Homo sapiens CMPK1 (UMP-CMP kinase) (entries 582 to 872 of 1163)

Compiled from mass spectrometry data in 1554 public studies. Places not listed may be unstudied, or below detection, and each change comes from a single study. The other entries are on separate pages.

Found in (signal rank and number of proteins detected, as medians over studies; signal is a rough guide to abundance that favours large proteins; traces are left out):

- retinal pigment epithelium — rank 1400 of 7100 (1 study)
- THP-1 macrophages (Homo sapiens with Vaccinia virus) — rank 1400 of 7200 (1 study)
- sonicate fluid — rank 870 of 2700 (1 study)
- HFFF-TERT fibroblasts (Homo sapiens with human cytomegalovirus) — rank 1300 of 5800 (1 study)
- SIG-M5 cells — rank 1300 of 5800 (1 study)
- urothelial cells (Homo sapiens with BK polyomavirus) — rank 1400 of 7500 (1 study)
- epithelial cells — rank 890 of 2900 (1 study)
- HAP1 cells — rank 1400 of 7000 (12 studies, middle half 1100 to 2100)
- mammary epithelial and breast cancer cell lines — rank 1100 of 4300 (1 study)
- tonsil — rank 1000 of 3600 (2 studies, 940 to 1100)
- glioblastoma stem cells — rank 980 of 3400 (1 study)
- ECRF24 cells — rank 960 of 3300 (1 study)
- LN-229 cells — rank 740 of 2000 (2 studies, 680 to 800)
- trophectoderm-like cells — rank 1600 of 8600 (1 study)
- visceral adipose tissue — rank 800 of 2300 (3 studies, 630 to 950)
- epidermis of skin equivalent — rank 1000 of 3700 (1 study)
- cerebral organoids — rank 1200 of 5400 (9 studies, middle half 970 to 1400)
- prostate tumor xenograft — rank 650 of 1500 (1 study)
- urothelial cells — rank 1500 of 7500 (1 study)
- skull bone marrow — rank 1100 of 4300 (1 study)
- SW620 cells — rank 1200 of 5000 (6 studies, 480 to 1600)
- motor cortex — rank 940 of 3000 (1 study)
- neuroepithelial stem cells — rank 970 of 3200 (1 study)
- pelvis bone marrow — rank 1300 of 5500 (1 study)
- occipital artery — rank 1100 of 4200 (1 study)
- adrenal gland — rank 1400 of 6300 (3 studies, 990 to 1700)
- T47D cells — rank 1100 of 4300 (8 studies, middle half 820 to 1500)
- bone marrow stromal stem cells — rank 1000 of 3700 (1 study)
- OCI-AML2 cells — rank 1200 of 5200 (2 studies, 1100 to 1400)
- internal thoracic artery endothelial cells — rank 950 of 3000 (1 study)
- DLD-1 cells — rank 1100 of 4200 (8 studies, middle half 1000 to 1300)
- ACHN cells — rank 1000 of 3400 (1 study)
- semen — rank 460 of 720 (1 study)
- small airway — rank 890 of 2600 (1 study)
- iPSC-derived astrocytes — rank 1400 of 6800 (4 studies, 420 to 2600)
- colon submucosa/wall — rank 960 of 3000 (1 study)
- RERF-LC-KJ cells — rank 1000 of 3300 (1 study)
- femoral artery — rank 1100 of 3600 (1 study)
- liver sinusoidal endothelial cells — rank 1500 of 6800 (1 study)
- SW480 and SW620 cells — rank 1100 of 3700 (1 study)
- CD4+ CAR-T cells — rank 1300 of 5100 (1 study)
- umbilical cord blood — rank 820 of 2200 (1 study)
- Caco-2 cells (Homo sapiens with Severe acute respiratory syndrome coronavirus 2) — rank 1300 of 5100 (4 studies, 620 to 2000)
- RPTEC/TERT1 cells — rank 1000 of 3300 (2 studies, 950 to 1100)
- Huh7 xenograft tumor (Homo sapiens with Mus musculus) — rank 1200 of 4400 (1 study)
- perirhinal cortex — rank 1200 of 4900 (1 study)
- urine — rank 840 of 2200 (3 studies, 770 to 1300)
- Hs 578T cells — rank 1300 of 5600 (2 studies, 400 to 2300)
- iris — rank 940 of 2800 (1 study)
- intrahepatic cholangiocarcinoma cell lines — rank 920 of 2700 (1 study)
- cerebellum — rank 1100 of 3700 (5 studies, 680 to 1500)
- NT2 cells — rank 1400 of 6100 (2 studies, 1300 to 1500)
- NUGC-4 cells — rank 860 of 2300 (1 study)
- macrophages — rank 1100 of 3900 (1 study)
- SiHa cells (Homo sapiens with Human papillomavirus type 16) — rank 1100 of 3900 (1 study)
- medulla oblongata — rank 970 of 2900 (1 study)
- LM2 cells — rank 1600 of 7400 (1 study)
- bladder cancer cell lines — rank 1300 of 4900 (1 study)
- OCI-AML5 cells — rank 1400 of 5900 (1 study)
- differentiated neural progenitor cells — rank 1400 of 5900 (1 study)
- HPB-ALL cells — rank 1000 of 3200 (1 study)
- C1R cells — rank 860 of 2200 (1 study)
- Panc 10.05 cells — rank 1300 of 5500 (1 study)
- LNCaP-abl cells — rank 790 of 1900 (1 study)
- Capan-2 cells — rank 900 of 2400 (3 studies, 760 to 960)
- skeletal muscle fibers — rank 900 of 2400 (5 studies, 760 to 1300)
- occipital cortex — rank 1100 of 3800 (1 study)
- melanoma tumor — rank 960 of 2700 (1 study)
- T cells — rank 1100 of 3700 (7 studies, 240 to 2400)
- neutrophils — rank 990 of 2900 (5 studies, 580 to 1400)
- iPSC-derived cortical neurons — rank 1400 of 5500 (2 studies, 1200 to 1600)
- endometrium — rank 1200 of 4000 (1 study)
- heart left ventricle — rank 1000 of 3100 (5 studies, 500 to 1300)
- UPMM2 cells — rank 1000 of 3000 (1 study)
- sperm — rank 1100 of 3300 (8 studies, middle half 750 to 1200)
- granulosa cells — rank 1200 of 4000 (4 studies, 970 to 1600)
- MO3.13 cells — rank 800 of 1800 (4 studies, 590 to 850)
- ALL-SIL cells — rank 1100 of 3300 (1 study)
- ovarian clear cell carcinoma cells — rank 1500 of 6100 (1 study)
- prefrontal cortex — rank 760 of 1600 (3 studies, 670 to 1100)
- type 2 skeletal muscle fibers — rank 820 of 1900 (1 study)
- 2102Ep cells — rank 1100 of 3200 (1 study)
- peripheral blood leukocytes — rank 1200 of 4100 (1 study)
- monocyte-derived dendritic cells — rank 870 of 2100 (1 study)
- circulating osteoprogenitor cells — rank 1000 of 2900 (1 study)
- nasal mucosa — rank 930 of 2400 (2 studies, 380 to 1500)
- temporal artery — rank 1200 of 4200 (1 study)
- H1688 cells — rank 880 of 2200 (1 study)
- HSB-2 cells — rank 1100 of 3300 (1 study)
- iPSC-derived neural cells — rank 1800 of 8300 (1 study)
- infected red blood cells (Plasmodium falciparum with Homo sapiens) — rank 840 of 1900 (1 study)
- U1 cells (Homo sapiens with Human immunodeficiency virus 1) — rank 1600 of 6400 (1 study)
- uterine fluid — rank 950 of 2400 (1 study)
- temporal lobe — rank 1200 of 3800 (1 study)
- RMG-1 cells — rank 980 of 2500 (1 study)
- peripheral blood leukemia cells — rank 1500 of 5600 (3 studies, 1400 to 1900)
- intestine — rank 950 of 2400 (2 studies, 250 to 1600)
- BE(2)-C cells — rank 1400 of 5400 (2 studies, 1300 to 1600)
- OV231 cells — rank 1700 of 7200 (1 study)
- ovarian carcinoma — rank 1300 of 4400 (1 study)
- DKFZ-BT40 cells — rank 1500 of 5600 (1 study)
- adipose-derived stem cells — rank 1100 of 3100 (1 study)
- RT-112 cells — rank 1000 of 2600 (2 studies, 660 to 1300)
- HEK293T cells (Homo sapiens with Severe acute respiratory syndrome coronavirus 2) — rank 1400 of 5200 (1 study)
- naive B cells — rank 1100 of 3300 (2 studies, 1100 to 1200)
- cardiac organoids — rank 1400 of 5200 (2 studies, 1200 to 1600)
- CHLA-266 cells — rank 1000 of 2700 (1 study)
- 293T cells (Homo sapiens with Severe acute respiratory syndrome coronavirus 2) — rank 1700 of 7600 (1 study)
- AML blasts — rank 1400 of 5000 (1 study)
- HPNE cells — rank 1400 of 4900 (1 study)
- WI-38 cells — rank 1000 of 2500 (1 study)
- H1944 cells — rank 1000 of 2700 (1 study)
- dermis — rank 960 of 2300 (3 studies, 540 to 1400)
- menstrual blood-derived mesenchymal stem cells — rank 720 of 1300 (1 study)
- renal proximal tubular epithelial cells — rank 1700 of 7500 (1 study)
- renal proximal tubular epithelial cells (Homo sapiens with BK polyomavirus) — rank 1800 of 7500 (1 study)
- gastric tumor tissue — rank 780 of 1500 (1 study)
- cervical squamous cell carcinoma cells — rank 1600 of 6300 (1 study)
- CD34+ hematopoietic stem/progenitor cells — rank 1700 of 7000 (1 study)
- DKFZ-BT66 cells — rank 1500 of 5700 (1 study)
- MCF7-TR cells — rank 1100 of 3100 (1 study)
- adrenal medulla — rank 1000 of 2400 (1 study)
- MOLT-16 cells — rank 1200 of 3400 (1 study)
- skeletal muscle — rank 950 of 2200 (15 studies, middle half 810 to 1200)
- skull — rank 1300 of 4200 (2 studies, 1000 to 1600)
- AGS cells — rank 1500 of 5300 (3 studies, 360 to 1800)
- LOUCY cells — rank 1200 of 3600 (1 study)
- cerebellar cortex — rank 800 of 1500 (1 study)
- bone marrow plasma cells — rank 1500 of 4900 (2 studies, 830 to 2100)
- tumor pericytes — rank 1600 of 5600 (1 study)
- ChiPS4 cells — rank 1300 of 3900 (1 study)
- C-28/I2 cells — rank 1300 of 3800 (1 study)
- B cells — rank 1500 of 4900 (2 studies, 850 to 2100)
- iPSC-derived retinal pigment epithelium — rank 1800 of 7600 (1 study)
- myotubes — rank 1100 of 2500 (3 studies, 500 to 1100)
- UPMD2 cells — rank 1200 of 3200 (1 study)
- parietal cortex — rank 1300 of 3700 (1 study)
- H460 cells — rank 1500 of 4800 (2 studies, 1100 to 1800)
- SUIT-2.028 cells — rank 880 of 1700 (1 study)
- CD34+ bone marrow cells — rank 1400 of 4100 (1 study)
- triple-negative breast cancer cells — rank 1000 of 2300 (1 study)
- CCRF-CEM cells — rank 1300 of 3600 (1 study)
- SK-N-SH cells (Homo sapiens with West Nile virus) — rank 1200 of 3200 (1 study)
- Patu-T cells — rank 1100 of 2800 (1 study)
- pancreatic stroma — rank 960 of 2000 (1 study)
- MKL-1 cells (Homo sapiens with Merkel cell polyomavirus) — rank 1300 of 3900 (1 study)
- hTERT-BJ-5ta fibroblasts — rank 1000 of 2300 (1 study)
- SK-N-SH cells (Homo sapiens with Japanese encephalitis virus) — rank 1200 of 3200 (1 study)
- olfactory bulb — rank 1200 of 3000 (2 studies, 530 to 1800)
- pericytes — rank 1700 of 6500 (1 study)
- OKF6/TERT1 cells — rank 1400 of 4100 (1 study)
- acute myeloid leukemia cells — rank 1400 of 4300 (1 study)
- Flp-In T-REx 293 cells — rank 2000 of 8300 (1 study)
- T2 cells — rank 1500 of 4700 (1 study)
- stem cell-derived cardiomyocyte aggregates — rank 1400 of 4000 (1 study)
- SU.86.86 cells — rank 1900 of 7900 (1 study)
- pluripotent stem cells — rank 1600 of 5600 (1 study)
- BT-20 cells — rank 1700 of 6000 (2 studies, 570 to 2800)
- gingiva — rank 830 of 1400 (1 study)
- P12-ICHIKAWA cells — rank 1300 of 3300 (1 study)
- neural stem cell spheroids — rank 1100 of 2600 (1 study)
- iPSC-derived cardiac cells — rank 1800 of 6800 (1 study)
- HEK293A cells — rank 1400 of 4400 (1 study)
- epiretinal membrane — rank 740 of 1200 (1 study)
- MEL202 R625G-DEG cells — rank 2000 of 7900 (1 study)
- H292 cells — rank 900 of 1700 (1 study)
- A549-hACE2 cells — rank 1800 of 6700 (1 study)
- osteoblasts — rank 1900 of 7100 (1 study)
- A549 cells (Homo sapiens with Severe acute respiratory syndrome coronavirus 2) — rank 1400 of 4100 (4 studies, 800 to 1700)
- UM-UC-3 cells — rank 1400 of 4100 (2 studies, 1100 to 1800)
- low-density neutrophils — rank 1300 of 3200 (1 study)
- SW48 cells — rank 1300 of 3400 (1 study)
- type 1 skeletal muscle fibers — rank 960 of 1900 (1 study)
- surgical drain fluid — rank 920 of 1700 (1 study)
- hepatic stellate cells — rank 1800 of 6400 (1 study)
- 293T cells — rank 1600 of 5400 (2 studies, 1500 to 1800)
- glomerulus — rank 960 of 1900 (3 studies, 760 to 1000)
- bone marrow leukemic blasts — rank 1000 of 2200 (1 study)
- A549-hACE2 cells (Homo sapiens with Severe acute respiratory syndrome coronavirus 2) — rank 1800 of 6700 (1 study)
- synovial membrane — rank 1900 of 7000 (1 study)
- IMR-32 cells — rank 1300 of 3200 (1 study)
- amniotic fluid cells — rank 950 of 1800 (3 studies, 920 to 1100)
- osteosarcoma cells — rank 1900 of 7100 (1 study)
- SUP-T1 cells — rank 1200 of 2700 (2 studies)
- Burkitt lymphoma tumor — rank 1600 of 4900 (1 study)
- H9 embryonic stem cells — rank 1600 of 4600 (1 study)
- SNU-C5 cells (Homo sapiens with Escherichia coli) — rank 2200 of 9100 (1 study)
- iPSC-derived neuronal cells — rank 2000 of 7600 (1 study)
- naive pluripotent stem cells — rank 1500 of 4300 (1 study)
- drain fluid — rank 900 of 1500 (1 study)
- iPSC-derived podocytes — rank 1400 of 3400 (1 study)
- SK-N-BE(2) cells (Homo sapiens with Human alphaherpesvirus 3) — rank 1800 of 5600 (1 study)
- epithelium overlying fibroblastic foci — rank 1200 of 2500 (1 study)
- valve interstitial cells — rank 2100 of 7600 (1 study)
- iPSC-derived midbrain progenitor cells — rank 1900 of 6700 (1 study)
- olfactory neuroepithelial cells — rank 1300 of 2900 (1 study)
- SNU-C5 cells — rank 2100 of 8000 (1 study)
- astrocytes (Homo sapiens with Severe acute respiratory syndrome coronavirus 2) — rank 1800 of 5600 (1 study)
- OE33 cells — rank 1600 of 4600 (2 studies, 770 to 2500)
- neuroblastoma cells — rank 1100 of 2300 (2 studies, 370 to 1900)
- SK-N-SH cells — rank 1400 of 3300 (1 study)
- iPSC-derived neural stem cells (Homo sapiens with Dengue virus) — rank 930 of 1500 (1 study)
- right atrial appendage — rank 1500 of 3900 (1 study)
- pancreatic neuroendocrine neoplasm — rank 2000 of 7000 (1 study)
- KMS-34 cells — rank 1600 of 4700 (1 study)
- NCI-H23 cells — rank 1800 of 5400 (2 studies, 1300 to 2200)
- myocardium — rank 1300 of 2800 (1 study)
- KYSE-270 cells — rank 2200 of 8300 (1 study)
- iPSC-derived neural stem cells — rank 950 of 1500 (1 study)
- ERα-CALUX cells — rank 1700 of 4700 (1 study)
- olfactory mucosa — rank 1400 of 3300 (1 study)
- entorhinal cortex — rank 1700 of 4800 (1 study)
- HLE-B3 cells — rank 1700 of 4600 (1 study)
- seminal vesicle — rank 1100 of 1800 (1 study)
- K029A cells — rank 2100 of 6600 (1 study)
- blood neutrophils — rank 1500 of 3500 (10 studies, middle half 970 to 1600)
- HaCaT cells (Homo sapiens with Human alphaherpesvirus 1) — rank 1900 of 5800 (1 study)
- left atrial appendage — rank 1200 of 2200 (1 study)
- 1BR3-hTERT cells — rank 2200 of 7400 (1 study)
- iPSC-derived neural stem cells (Homo sapiens with Zika virus) — rank 980 of 1500 (1 study)
- lymph node perfusate — rank 980 of 1500 (1 study)
- breast cell lines — rank 1200 of 2300 (1 study)
- lung airway cells — rank 980 of 1500 (1 study)
- astrocytes (Homo sapiens with Human immunodeficiency virus 1 with Severe acute respiratory syndrome coronavirus 2) — rank 1900 of 5600 (1 study)
- chronic lymphocytic leukemia cells — rank 1600 of 3800 (3 studies, 1000 to 2500)
- BPH1 cells — rank 1000 of 1600 (1 study)
- ovary — rank 1500 of 3600 (2 studies, 1500 to 1600)
- JeKo-1 cells — rank 1900 of 5500 (1 study)
- iPSC-derived cardiomyocyte differentiation culture — rank 1700 of 4400 (1 study)
- induced pluripotent stem cells — rank 2200 of 7300 (17 studies, middle half 1600 to 2600)
- peripheral blood mononuclear cells — rank 2000 of 5900 (5 studies, 400 to 2400)
- B-ALL cells — rank 1100 of 1800 (1 study)
- peripheral blood AML blasts — rank 2000 of 5500 (1 study)
- Hep3B2.1-7 cells — rank 2100 of 6600 (1 study)
- PEER cells — rank 1500 of 3400 (1 study)
- stem cell-derived cerebral organoids — rank 2000 of 5600 (1 study)
- differentiated neurons — rank 1500 of 3200 (1 study)
- SNU-423 cells — rank 2200 of 6600 (1 study)
- CA1 region of hippocampus — rank 2000 of 5300 (1 study)
- SF188 cells — rank 1400 of 2800 (1 study)
- NT2-D1 cells — rank 1900 of 4800 (1 study)
- MKN45 cells — rank 1300 of 2400 (1 study)
- OMM2.3 cells — rank 1600 of 3300 (1 study)
- HFE cells — rank 1100 of 1700 (1 study)
- 451Lu cells — rank 1700 of 4000 (1 study)
- fibroblastic foci — rank 1400 of 2700 (1 study)
- placenta — rank 1300 of 2100 (2 studies, 1000 to 1500)
- lung alveoli — rank 1200 of 1700 (1 study)
- muscle-tendon tissue — rank 1600 of 3000 (1 study)
- craniopharyngioma — rank 1700 of 3600 (1 study)
- spleen — rank 1700 of 3200 (1 study)
- HFE145 cells — rank 1400 of 2400 (1 study)
- HSMM-C3 cells — rank 1900 of 4100 (1 study)
- hippocampal graft (Homo sapiens with Mus musculus) — rank 2600 of 7600 (1 study)
- H1975 cells — rank 1600 of 3000 (1 study)
- cultured breast cell line — rank 2500 of 6900 (1 study)
- midbrain organoids — rank 2000 of 4400 (2 studies, 990 to 3000)
- anus — rank 1500 of 2600 (1 study)
- LNCaP AI cells — rank 2500 of 6700 (1 study)
- frontal lobe — rank 1600 of 3000 (1 study)
- NB1 cells — rank 2800 of 8300 (2 studies, 1700 to 3800)
- A673 cells — rank 2300 of 5900 (2 studies, 1600 to 3000)
- KM12L4a cells — rank 2300 of 5600 (1 study)
- KBM-7 cells — rank 2600 of 7500 (1 study)
- HSC-6 cells — rank 1800 of 3200 (1 study)
- trophectoderm stem cells — rank 1700 of 3000 (1 study)
- giant cell tumor of bone cells — rank 2600 of 7000 (1 study)
- imBMEP-A cells — rank 1900 of 3500 (1 study)
- RH36 cells — rank 2000 of 4300 (1 study)
- RD cells (Homo sapiens with Enterovirus A71) — rank 1600 of 2600 (1 study)
- kidney organoids — rank 2000 of 3800 (2 studies, 1400 to 2600)
- SCC-25 cells — rank 1800 of 3300 (1 study)
- fibroblasts (Homo sapiens with Human betaherpesvirus 5) — rank 2700 of 6900 (1 study)
- Purkinje cells — rank 1900 of 3400 (1 study)
- mesangial cells — rank 2700 of 6800 (1 study)
- MCF7 and T47D cells — rank 2800 of 7400 (1 study)
- embryoid bodies — rank 2800 of 7200 (1 study)
- ventricular zone — rank 1700 of 2600 (1 study)
- iPS cells — rank 2100 of 3800 (4 studies, 1500 to 2600)
- proximal tubular epithelial cells — rank 2800 of 6400 (1 study)
- 92-1 cells — rank 1900 of 2900 (1 study)
- HCCLM3 cells — rank 2800 of 5800 (1 study)
- HFF cells infected with parasites (Toxoplasma gondii with Homo sapiens) — rank 2300 of 4000 (1 study)
- embryonic stem cells — rank 3300 of 7200 (5 studies, 1800 to 5000)
- low-grade serous ovarian cancer cells — rank 2300 of 3400 (1 study)
- MDA-MB-231-LM2 cells — rank 3100 of 5600 (1 study)
- D283 Med cells — rank 4800 of 9600 (1 study)
- N/TERT-1 keratinocytes — rank 4100 of 6900 (1 study)

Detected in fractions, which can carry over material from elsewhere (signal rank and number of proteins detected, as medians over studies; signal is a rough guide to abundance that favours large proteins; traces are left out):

- seminal plasma, extracellular vesicles — rank 98 of 2200 (1 study)
- HEK293F cells, cytoplasm — rank 300 of 5700 (1 study)
- HEK293F cells, cytosol — rank 220 of 2900 (1 study)